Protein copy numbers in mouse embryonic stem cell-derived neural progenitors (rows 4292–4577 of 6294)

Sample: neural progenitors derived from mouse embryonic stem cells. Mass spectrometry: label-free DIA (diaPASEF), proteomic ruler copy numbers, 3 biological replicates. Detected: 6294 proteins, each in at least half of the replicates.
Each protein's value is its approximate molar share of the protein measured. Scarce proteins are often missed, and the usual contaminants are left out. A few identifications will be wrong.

rank	gene	protein	abundance (ppm)
4292	Med23	Mediator of RNA polymerase II transcription subunit 23	13
4293	Kansl2	KAT8 regulatory NSL complex subunit 2	13
4294	Trim75	Tripartite motif-containing protein 75	13
4295	Ing3	Inhibitor of growth protein 3	13
4296	Smad1/Smad5	Mothers against decapentaplegic homolog 1	13
4297	Septin6	Septin-6	13
4298	Mthfd2l	Bifunctional methylenetetrahydrofolate dehydrogenase/cyclohydrolase 2, mitochondrial	13
4299	Tulp3	Tubby-related protein 3	13
4300	Dennd11	DENN domain-containing protein 11	13
4301	Spast	Spastin	13
4302	Sec61a2	Protein transport protein Sec61 subunit alpha isoform 2	13
4303	Reps1	RalBP1-associated Eps domain-containing protein 1	13
4304	Clcn6	H(+)/Cl(-) exchange transporter 6	13
4305	Vps37a	Vacuolar protein sorting-associated protein 37A	13
4306	Cntfr	Ciliary neurotrophic factor receptor subunit alpha	13
4307	Sall4	Sal-like protein 4	13
4308	Trim24	Transcription intermediary factor 1-alpha	13
4309	Cisd3	CDGSH iron-sulfur domain-containing protein 3, mitochondrial	13
4310	Foxp4	Forkhead box protein P4	13
4311	Cog2	Conserved oligomeric Golgi complex subunit 2	13
4312	Tst	Thiosulfate sulfurtransferase	13
4313	Son	Protein SON	13
4314	Pex2	Peroxisome biogenesis factor 2	13
4315	Ift81	Intraflagellar transport protein 81 homolog	13
4316	Dph2	2-(3-amino-3-carboxypropyl)histidine synthase subunit 2	13
4317	Trmt1l	tRNA (guanine(27)-N(2))-dimethyltransferase	13
4318	Csnk1g2/Csnk1g3	Casein kinase I isoform gamma-2	13
4319	Trip12	E3 ubiquitin-protein ligase TRIP12	13
4320	Phf14	PHD finger protein 14	13
4321	Pcgf6	Polycomb group RING finger protein 6	13
4322	Katna1	Katanin p60 ATPase-containing subunit A1	13
4323	Sel1l	Protein sel-1 homolog 1	13
4324	Mus81	Structure-specific endonuclease subunit MUS81	13
4325	Hmmr	Hyaluronan mediated motility receptor	13
4326	Wdr26	WD repeat-containing protein 26	13
4327	Ddx28	Probable ATP-dependent RNA helicase DDX28	13
4328	Kdm3a	Lysine-specific demethylase 3A	13
4329	Itch	E3 ubiquitin-protein ligase Itchy	13
4330	Lrrfip1	Leucine-rich repeat flightless-interacting protein 1	13
4331	Mfsd10	Major facilitator superfamily domain-containing protein 10	13
4332	Ascc2	Activating signal cointegrator 1 complex subunit 2	13
4333	Sppl2a	Signal peptide peptidase-like 2A	13
4334	Slc7a6	Y+L amino acid transporter 2	13
4335	Hykk	Hydroxylysine kinase	13
4336	Tgs1	Trimethylguanosine synthase	13
4337	Smg9	Nonsense-mediated mRNA decay factor SMG9	13
4338	Rfx1	MHC class II regulatory factor RFX1	13
4339	Fam91a1	Protein FAM91A1	13
4340	Mindy3	Ubiquitin carboxyl-terminal hydrolase MINDY-3	13
4341	Pabir1	P2R1A-PPP2R2A-interacting phosphatase regulator 1	13
4342	Ankle2	Ankyrin repeat and LEM domain-containing protein 2	13
4343	Plcg1	1-phosphatidylinositol 4,5-bisphosphate phosphodiesterase gamma-1	13
4344	Zbtb10	Zinc finger and BTB domain-containing 10	13
4345	Msantd3	Myb/SANT-like DNA-binding domain-containing protein 3	13
4346	Ide	Insulin-degrading enzyme	13
4347	Tgfbrap1	Transforming growth factor-beta receptor-associated protein 1	13
4348	Rfx3	Transcription factor RFX3	13
4349	Cog5	Conserved oligomeric Golgi complex subunit 5	13
4350	H2-D1	H-2 class I histocompatibility antigen, D-B alpha chain	13
4351	Pitpnc1	Cytoplasmic phosphatidylinositol transfer protein 1	13
4352	Rpap1	RNA polymerase II-associated protein 1	13
4353	Zscan26	Zinc finger and SCAN domain-containing protein 26	13
4354	Fgfr1op2	FGFR1 oncogene partner 2 homolog	13
4355	Ugt2a1	UDP-glucuronosyltransferase 2A1	13
4356	Dhrs13	Dehydrogenase/reductase SDR family member 13	13
4357	Mllt1	Btk-PH-domain binding protein	13
4358	Anapc1	Anaphase-promoting complex subunit 1	13
4359	Podxl	Podocalyxin	13
4360	Abr	Active breakpoint cluster region-related protein	13
4361	Cog4	Conserved oligomeric Golgi complex subunit 4	13
4362	Brap	BRCA1-associated protein	13
4363	Brd4	Bromodomain-containing protein 4	13
4364	Sp2	Transcription factor Sp2	13
4365	Vps52	Vacuolar protein sorting-associated protein 52 homolog	13
4366	Ylpm1	YLP motif-containing protein 1	13
4367	Pacc1	Proton-activated chloride channel	13
4368	Rpusd4	Pseudouridylate synthase RPUSD4, mitochondrial	13
4369	Myadm	Myeloid-associated differentiation marker	13
4370	Ranbp10	Ran-binding protein 10	13
4371	Ago1	Protein argonaute-1	13
4372	Tut7	Terminal uridylyltransferase 7	13
4373	Msl1	Male-specific lethal 1 homolog	13
4374	Asap2	Arf-GAP with SH3 domain, ANK repeat and PH domain-containing protein 2	13
4375	AW551984	Expressed sequence AW551984	13
4376	Gmppa	Mannose-1-phosphate guanylyltransferase regulatory subunit alpha	13
4377	Otud5	OTU domain-containing protein 5	13
4378	Acot9	Acyl-coenzyme A thioesterase 9, mitochondrial	13
4379	Ipo8	Importin-8	12
4380	Rnf14	E3 ubiquitin-protein ligase RNF14	12
4381	Rasa1	RAS p21 protein activator 1	12
4382	Ap3b1	AP-3 complex subunit beta-1	12
4383	Utp20	Small subunit processome component 20 homolog	12
4384	Letmd1	LETM1 domain-containing protein 1	12
4385	Sox11	Transcription factor SOX-11	12
4386	Grk6	G protein-coupled receptor kinase 6	12
4387	Amacr	Alpha-methylacyl-CoA racemase	12
4388	Rab39b	Ras-related protein Rab-39B	12
4389	Ift70a1	Intraflagellar transport protein 70A1	12
4390	Rnf121	E3 ubiquitin ligase Rnf121	12
4391	Hspa12a	Heat shock 70 kDa protein 12A	12
4392	Dab2	Disabled homolog 2	12
4393	Slc12a9	Solute carrier family 12 member 9	12
4394	P4ha2	Prolyl 4-hydroxylase subunit alpha-2	12
4395	Riok2	Serine/threonine-protein kinase RIO2	12
4396	Pggt1b	Geranylgeranyl transferase type-1 subunit beta	12
4397	Tyw3	tRNA wybutosine-synthesizing protein 3 homolog	12
4398	Med16	Mediator of RNA polymerase II transcription subunit 16	12
4399	Msl2	E3 ubiquitin-protein ligase MSL2	12
4400	Plod1	Procollagen-lysine,2-oxoglutarate 5-dioxygenase 1	12
4401	Tbc1d22a	TBC1 domain family member 22A	12
4402	Rfx4	Transcription factor RFX4	12
4403	Ankfy1	Rabankyrin-5	12
4404	Uhrf2	E3 ubiquitin-protein ligase UHRF2	12
4405	Armc8	Armadillo repeat-containing protein 8	12
4406	Sall2	Sal-like protein 2	12
4407	Dsn1	Kinetochore-associated protein DSN1 homolog	12
4408	Ranbp2	E3 SUMO-protein ligase RanBP2	12
4409	Rad51c	DNA repair protein RAD51 homolog 3	12
4410	Daxx	Death domain-associated protein 6	12
4411	Itsn1	Intersectin-1	12
4412	Clcc1	Chloride channel CLIC-like protein 1	12
4413	Crlf3	Cytokine receptor-like factor 3	12
4414	Kdm3b	Lysine-specific demethylase 3B	12
4415	Gtf3c1	General transcription factor 3C polypeptide 1	12
4416	Tmed3	Transmembrane emp24 domain-containing protein 3	12
4417	Dnajc21	DnaJ homolog subfamily C member 21	12
4418	Ttl	Tubulin--tyrosine ligase	12
4419	Fzd3	Frizzled-3	12
4420	Usp11	Ubiquitin carboxyl-terminal hydrolase 11	12
4421	Ntn1	Netrin-1	12
4422	Taf5l	TAF5-like RNA polymerase II p300/CBP-associated factor-associated factor 65 kDa subunit 5L	12
4423	Ccdc174	Coiled-coil domain-containing protein 174	12
4424	Telo2	Telomere length regulation protein TEL2 homolog	12
4425	Nup42	Nucleoporin NUP42	12
4426	Shh	Sonic hedgehog protein	12
4427	Rabgap1	Rab GTPase-activating protein 1	12
4428	Mtr	Methionine synthase	12
4429	Rcbtb1	RCC1 and BTB domain-containing protein 1	12
4430	Lrch2	Leucine-rich repeat and calponin homology domain-containing protein 2	12
4431	Elf2	ETS-related transcription factor Elf-2	12
4432	Phactr4	Phosphatase and actin regulator 4	12
4433	Zfpl1	Zinc finger protein-like 1	12
4434	Nol12	Nucleolar protein 12	12
4435	Prrc2a	Protein PRRC2A	12
4436	Rabep1	Rab GTPase-binding effector protein 1	12
4437	Neu1	Sialidase-1	12
4438	Mtmr9	Myotubularin-related protein 9	12
4439	Ikbkb	Inhibitor of nuclear factor kappa-B kinase subunit beta	12
4440	Lrrc41	Leucine-rich repeat-containing protein 41	12
4441	Lsm11	U7 snRNA-associated Sm-like protein LSm11	12
4442	Nek3	Serine/threonine-protein kinase Nek3	12
4443	Ddrgk1	DDRGK domain-containing protein 1	12
4444	Usp9x	Ubiquitin carboxyl-terminal hydrolase 9X	12
4445	Ercc3	General transcription and DNA repair factor IIH helicase/translocase subunit XPB	12
4446	Epb41l5	Band 4.1-like protein 5	12
4447	FAM120A	Constitutive coactivator of PPAR-gamma-like protein 1	12
4448	Etnk1	Ethanolamine kinase 1	12
4449	Ints4	Integrator complex subunit 4	12
4450	Ears2	Nondiscriminating glutamyl-tRNA synthetase EARS2, mitochondrial	12
4451	Ncapg2	Condensin-2 complex subunit G2	12
4452	Aak1	AP2-associated protein kinase 1	12
4453	Acacb/Acaca	Acetyl-CoA carboxylase 2	12
4454	Mospd2	Motile sperm domain-containing protein 2	12
4455	Qprt	Nicotinate-nucleotide pyrophosphorylase [carboxylating]	12
4456	Mical1	[F-actin]-monooxygenase MICAL1	12
4457	Fgfr3	Fibroblast growth factor receptor 3	12
4458	Ccm2	Cerebral cavernous malformations protein 2 homolog	12
4459	Tpst1	Protein-tyrosine sulfotransferase 1	12
4460	Cemip2	Cell surface hyaluronidase	12
4461	Gpaa1	GPI-anchor transamidase component GPAA1	12
4462	Nkrf	NF-kappa-B-repressing factor	12
4463	Appl2	DCC-interacting protein 13-beta	12
4464	Gan	Gigaxonin	12
4465	Scyl2	SCY1-like protein 2	12
4466	Cnot6	CCR4-NOT transcription complex subunit 6	12
4467	Zc3h4	Zinc finger CCCH domain-containing protein 4	12
4468	Exoc6b	Exocyst complex component 6B	12
4469	Med1	Mediator of RNA polymerase II transcription subunit 1	12
4470	Arl14ep	ARL14 effector protein	12
4471	Zfp971	Zinc finger protein 971	12
4472	Scaf8	SR-related and CTD-associated factor 8	12
4473	Adat3	Probable inactive tRNA-specific adenosine deaminase-like protein 3	12
4474	Mark2	Serine/threonine-protein kinase MARK2	12
4475	Sec14l2	SEC14-like protein 2	12
4476	Wapl	Wings apart-like protein homolog	12
4477	Abraxas1	BRCA1-A complex subunit Abraxas 1	12
4478	Gorasp1	Golgi reassembly-stacking protein 1	12
4479	Smad5	Mothers against decapentaplegic homolog 5	12
4480	Pald1	Paladin	12
4481	Keap1	Kelch-like ECH-associated protein 1	12
4482	Pxn	Paxillin	12
4483	Galc	Galactocerebrosidase	12
4484	5031439G07Rik	RIKEN cDNA 5031439G07 gene	12
4485	Peli1	E3 ubiquitin-protein ligase pellino homolog 1	12
4486	Pard3	Partitioning defective 3 homolog	12
4487	Eef2kmt	Protein-lysine N-methyltransferase EEF2KMT	12
4488	Hspb1	Heat shock protein beta-1	12
4489	Rp2	Protein XRP2	12
4490	Pias4	E3 SUMO-protein ligase PIAS4	12
4491	Fnbp1l	Formin-binding protein 1-like	12
4492	Plod2	Procollagen-lysine,2-oxoglutarate 5-dioxygenase 2	12
4493	Dcun1d2	DCN1-like protein 2	12
4494	Kdsr	3-ketodihydrosphingosine reductase	12
4495	Pip5k1a	Phosphatidylinositol 4-phosphate 5-kinase type-1 alpha	12
4496	Amdhd2	N-acetylglucosamine-6-phosphate deacetylase	12
4497	Cenpp	Centromere protein P	11
4498	Prmt6	Protein arginine N-methyltransferase 6	11
4499	Dag1	Dystroglycan 1	11
4500	Kdm1b	Lysine-specific histone demethylase 1B	11
4501	Txlng	Gamma-taxilin	11
4502	Mief1	Mitochondrial dynamics protein MID51	11
4503	Gm14409	Predicted gene 14409	11
4504	Plcd1	1-phosphatidylinositol 4,5-bisphosphate phosphodiesterase delta-1	11
4505	Cog1	Conserved oligomeric Golgi complex subunit 1	11
4506	Afdn	Afadin	11
4507	Zbtb14	Zinc finger and BTB domain-containing protein 14	11
4508	Pdcd7	Programmed cell death protein 7	11
4509	Irf3	Interferon regulatory factor 3	11
4510	Vipas39	Spermatogenesis-defective protein 39 homolog	11
4511	Mex3b	RNA-binding protein MEX3B	11
4512	Srbd1	S1 RNA-binding domain-containing protein 1	11
4513	Kif13b	Kinesin family member 13B	11
4514	Stxbp3	Syntaxin-binding protein 3	11
4515	R3hdm4	R3H domain-containing protein 4	11
4516	Pole2	DNA polymerase epsilon subunit 2	11
4517	Strn	Striatin	11
4518	Vps50	Syndetin	11
4519	Dalrd3	DALR anticodon-binding domain-containing protein 3	11
4520	Cacul1	CDK2-associated and cullin domain-containing protein 1	11
4521	Mphosph8	M-phase phosphoprotein 8	11
4522	Cdr2l	Cerebellar degeneration-related protein 2-like	11
4523	Smc6	Structural maintenance of chromosomes protein 6	11
4524	Snupn	Snurportin-1	11
4525	Patl1	Protein PAT1 homolog 1	11
4526	Slain2	SLAIN motif-containing protein 2	11
4527	Dclk2	Serine/threonine-protein kinase DCLK2	11
4528	Trrap	Transformation/transcription domain-associated protein	11
4529	Rbm12b2	RNA-binding protein 12B-B	11
4530	Pi4k2a	Phosphatidylinositol 4-kinase type 2-alpha	11
4531	Cecr2	Chromatin remodeling regulator CECR2	11
4532	Erc1	ELKS/Rab6-interacting/CAST family member 1	11
4533	Cog3	Conserved oligomeric Golgi complex subunit 3	11
4534	Ddx59	Probable ATP-dependent RNA helicase DDX59	11
4535	Gga3	ADP-ribosylation factor-binding protein GGA3	11
4536	Gpat4	Glycerol-3-phosphate acyltransferase 4	11
4537	Ppp2r5a	Serine/threonine-protein phosphatase 2A 56 kDa regulatory subunit alpha isoform	11
4538	Mki67	Proliferation marker protein Ki-67	11
4539	Ednrb	Endothelin receptor type B	11
4540	Cnot1	CCR4-NOT transcription complex subunit 1	11
4541	Rab11fip1	Rab11 family-interacting protein 1	11
4542	Nr6a1	Nuclear receptor subfamily 6 group A member 1	11
4543	Amd2/Amd1	S-adenosylmethionine decarboxylase proenzyme 2	11
4544	Aup1	Lipid droplet-regulating VLDL assembly factor AUP1	11
4545	Fam110d	Protein FAM110D	11
4546	Phf21a	PHD finger protein 21A	11
4547	Zkscan3	Zinc finger protein with KRAB and SCAN domains 3	11
4548	Senp1	Sentrin-specific protease 1	11
4549	B3glct	Beta-1,3-glucosyltransferase	11
4550	Zeb2	Zinc finger E-box-binding homeobox 2	11
4551	Zgpat	Zinc finger CCCH-type with G patch domain-containing protein	11
4552	Kif3a	Kinesin-like protein KIF3A	11
4553	Banp	Protein BANP	11
4554	Man1a2	Mannosyl-oligosaccharide 1,2-alpha-mannosidase IB	11
4555	rp9	Retinitis pigmentosa 9 protein homolog	11
4556	Ctsf	Cathepsin F	11
4557	Tasor	Protein TASOR	11
4558	Wac	WW domain-containing adapter protein with coiled-coil	11
4559	Igfbp5	Insulin-like growth factor-binding protein 5	11
4560	Ercc6l	DNA excision repair protein ERCC-6-like	11
4561	Cbll1	E3 ubiquitin-protein ligase Hakai	11
4562	Vps11	Vacuolar protein sorting-associated protein 11 homolog	11
4563	Alkbh4	Alpha-ketoglutarate-dependent dioxygenase alkB homolog 4	11
4564	Slc15a4	Solute carrier family 15 member 4	11
4565	Flii	Protein flightless-1 homolog	11
4566	Khnyn	Protein KHNYN	11
4567	Chn1	N-chimaerin	11
4568	Gltp	Glycolipid transfer protein	11
4569	Tnpo2	Transportin-2	11
4570	Lima1	LIM domain and actin-binding protein 1	11
4571	Rbmxl2	RNA-binding motif protein, X-linked-like 2	11
4572	Kdm4a	Lysine-specific demethylase 4A	11
4573	Hspa1b/Hspa1a	Heat shock 70 kDa protein 1B	11
4574	Hagh	Hydroxyacylglutathione hydrolase, mitochondrial	11
4575	Polr1b	DNA-directed RNA polymerase I subunit RPA2	11
4576	Atad2	ATPase family AAA domain-containing protein 2	11
4577	Rps6ka1	Ribosomal protein S6 kinase alpha-1	11